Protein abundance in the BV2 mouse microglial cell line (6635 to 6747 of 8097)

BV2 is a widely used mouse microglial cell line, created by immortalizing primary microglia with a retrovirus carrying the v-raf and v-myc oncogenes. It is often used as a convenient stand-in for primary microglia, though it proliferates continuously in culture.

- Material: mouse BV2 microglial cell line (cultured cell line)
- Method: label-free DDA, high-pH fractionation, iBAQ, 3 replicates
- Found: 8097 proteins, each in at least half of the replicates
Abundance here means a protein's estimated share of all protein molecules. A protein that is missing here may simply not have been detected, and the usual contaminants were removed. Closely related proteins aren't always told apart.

Mtnap1 (Mitochondrial nucleoid-associated protein 1): 1.2 ppm; Map4k3 (Mitogen-activated protein kinase kinase kinase kinase 3): 1.2 ppm; Elf2 (ETS-related transcription factor Elf-2): 1.2 ppm; Gse1 (Genetic suppressor element 1): 1.2 ppm; Fbh1 (F-box DNA helicase 1): 1.2 ppm; Leng1 (Leukocyte receptor cluster member 1 homolog): 1.2 ppm; Dcaf6 (DDB1- and CUL4-associated factor 6): 1.2 ppm; Sdhaf1 (Succinate dehydrogenase assembly factor 1, mitochondrial): 1.2 ppm; Dtx2 (Probable E3 ubiquitin-protein ligase DTX2): 1.2 ppm; Mtx3 (Metaxin): 1.2 ppm; Nfatc3 (Nuclear factor of activated T-cells, cytoplasmic 3): 1.2 ppm; Cd37 (Leukocyte antigen CD37): 1.2 ppm; Nectin1 (Nectin-1): 1.2 ppm; Polg2 (DNA polymerase subunit gamma-2): 1.2 ppm; Cd83 (CD83 antigen): 1.2 ppm; Sppl2b (Signal peptide peptidase-like 2B): 1.2 ppm; Pla1a (Phospholipase A1 member A): 1.2 ppm; Rffl (E3 ubiquitin-protein ligase rififylin): 1.2 ppm.
Cxcl14 (C-X-C motif chemokine 14): 1.2 ppm; Cmip (C-Maf-inducing protein): 1.2 ppm; Sesn2 (Sestrin-2): 1.2 ppm; Wsb2 (WD repeat and SOCS box-containing protein 2): 1.2 ppm; Med26 (Mediator of RNA polymerase II transcription subunit 26): 1.2 ppm; Camsap2 (Calmodulin-regulated spectrin-associated protein 2): 1.2 ppm; Smpd1 (Sphingomyelin phosphodiesterase): 1.2 ppm; Cdc42bpa (Serine/threonine-protein kinase MRCK alpha): 1.2 ppm; Tubgcp5 (Gamma-tubulin complex component 5): 1.2 ppm; Dgcr8 (Microprocessor complex subunit DGCR8): 1.2 ppm; Sacs (Sacsin): 1.2 ppm; Cdc45 (Cell division control protein 45 homolog): 1.2 ppm; Ing1 (Inhibitor of growth protein 1): 1.2 ppm; Mrm1 (rRNA methyltransferase 1, mitochondrial): 1.2 ppm; Fggy (FGGY carbohydrate kinase domain-containing protein): 1.2 ppm; Rusc1 (AP-4 complex accessory subunit RUSC1): 1.2 ppm; Ctdnep1 (CTD nuclear envelope phosphatase 1): 1.2 ppm; Furin (Furin): 1.2 ppm.
Tgfbi (Transforming growth factor-beta-induced protein ig-h3): 1.2 ppm; Clk3 (Dual specificity protein kinase CLK3): 1.2 ppm; Pomk (Protein O-mannose kinase): 1.2 ppm; Trpm7 (Transient receptor potential cation channel subfamily M member 7): 1.2 ppm; Alkbh8 (tRNA (carboxymethyluridine(34)-5-O)-methyltransferase ALKBH8): 1.2 ppm; Miga1 (Mitoguardin 1): 1.2 ppm; Crtc2 (CREB-regulated transcription coactivator 2): 1.2 ppm; Dapp1 (Dual adapter for phosphotyrosine and 3-phosphotyrosine and 3-phosphoinositide): 1.2 ppm; Rgl1 (Ral guanine nucleotide dissociation stimulator-like 1): 1.2 ppm; Mgat4b (Alpha-1,3-mannosyl-glycoprotein 4-beta-N-acetylglucosaminyltransferase B): 1.2 ppm; Setd2 (Histone-lysine N-methyltransferase SETD2): 1.2 ppm; Znf609 (Zinc finger protein 609): 1.2 ppm; Copz2 (Coatomer subunit zeta-2): 1.2 ppm; Ing5 (Inhibitor of growth protein 5): 1.2 ppm; Gas2l3 (GAS2-like protein 3): 1.2 ppm; Itpkc (Inositol-trisphosphate 3-kinase C): 1.2 ppm; Alkbh1 (Nucleic acid dioxygenase ALKBH1): 1.2 ppm; Ckap2l (Cytoskeleton-associated protein 2-like): 1.2 ppm.
Kdm5a (Lysine-specific demethylase 5A): 1.2 ppm; Rmdn2 (Regulator of microtubule dynamics protein 2): 1.2 ppm; Phka2 (Phosphorylase b kinase regulatory subunit alpha, liver isoform): 1.2 ppm; Obi1 (ORC ubiquitin ligase 1): 1.2 ppm; Tprn (Taperin): 1.2 ppm; Usp34 (Ubiquitin carboxyl-terminal hydrolase 34): 1.1 ppm; Hmgxb3 (HMG box domain containing 3): 1.1 ppm; Ift27 (Intraflagellar transport protein 27 homolog): 1.1 ppm; Fbxo21 (F-box only protein 21): 1.1 ppm; Dnase1l1 (Deoxyribonuclease-1-like 1): 1.1 ppm; Kptn (KICSTOR complex protein kaptin): 1.1 ppm; Frmd4a (FERM domain-containing protein 4A): 1.1 ppm; Bora (Protein aurora borealis): 1.1 ppm; Tyw1 (S-adenosyl-L-methionine-dependent tRNA 4-demethylwyosine synthase TYW1): 1.1 ppm; Zkscan1 (Zinc finger protein with KRAB and SCAN domains 1): 1.1 ppm; Tle4 (Transducin-like enhancer protein 4): 1.1 ppm; Ddx59 (Probable ATP-dependent RNA helicase DDX59): 1.1 ppm; Rbpms2 (RNA-binding protein with multiple splicing 2): 1.1 ppm.
Cmtr2 (Cap-specific mRNA (nucleoside-2'-O-)-methyltransferase 2): 1.1 ppm; Zfc3h1 (Zinc finger, C3H1-type containing): 1.1 ppm; Taf2 (Transcription initiation factor TFIID subunit 2): 1.1 ppm; Specc1l (Cytospin-A): 1.1 ppm; Col1a1 (Collagen alpha-1(I) chain): 1.1 ppm; Irak1 (Interleukin-1 receptor-associated kinase 1): 1.1 ppm; Q91WD4 (UPF0415 protein C7orf25 homolog): 1.1 ppm; Tab3 (TGF-beta-activated kinase 1 and MAP3K7-binding protein 3): 1.1 ppm; Irs2 (Insulin receptor substrate 2): 1.1 ppm; Gls2 (Glutaminase liver isoform, mitochondrial): 1.1 ppm; Rrn3 (RNA polymerase I-specific transcription initiation factor RRN3): 1.1 ppm; Cd80 (T-lymphocyte activation antigen CD80): 1.1 ppm; Kansl3 (KAT8 regulatory NSL complex subunit 3): 1.1 ppm; Esrra (Steroid hormone receptor ERR1): 1.1 ppm; Dennd2a (DENN domain-containing protein 2A): 1.1 ppm; Nfil3 (Nuclear factor interleukin-3-regulated protein): 1.1 ppm; Large1 (Xylosyl- and glucuronyltransferase LARGE1): 1.1 ppm; Hectd4 (HECT domain E3 ubiquitin protein ligase 4): 1.1 ppm.
Slc25a14 (Brain mitochondrial carrier protein 1): 1.1 ppm; Pagr1a (PAXIP1-associated glutamate-rich protein 1A): 1.1 ppm; Lin9 (Protein lin-9 homolog): 1.1 ppm; Fam8a1 (Family with sequence similarity 8, member A1): 1.1 ppm; Foxred2 (FAD-dependent oxidoreductase domain-containing protein 2): 1.1 ppm; Adam8 (Disintegrin and metalloproteinase domain-containing protein 8): 1.1 ppm; Slc35a2 (UDP-galactose translocator): 1.1 ppm; Cenph (Centromere protein H): 1.1 ppm; Tmem63b (Mechanosensitive cation channel TMEM63B): 1.1 ppm; Cdc20 (Cell division cycle protein 20 homolog): 1.1 ppm; Slc35c2 (Solute carrier family 35 member C2): 1.1 ppm; Slc41a3 (Solute carrier family 41 member 3): 1.1 ppm; Bptf (Bromodomain PHD finger transcription factor): 1.1 ppm; Cwf19l2 (CWF19-like protein 2): 1.1 ppm; Prkcb (Protein kinase C beta type): 1.1 ppm; Trim3 (Tripartite motif-containing protein 3): 1.1 ppm; Zbtb11 (Zinc finger and BTB domain-containing protein 11): 1.1 ppm; Ing2 (Inhibitor of growth protein 2): 1.1 ppm.
Fastkd3 (FAST kinase domain-containing protein 3, mitochondrial): 1.1 ppm; Atg9a (Autophagy-related protein 9A): 1.1 ppm; Casp4 (Caspase-4): 1.1 ppm; Fkrp (Ribitol 5-phosphate transferase FKRP): 1.1 ppm; Tbc1d9 (TBC1 domain family member 9): 1.1 ppm.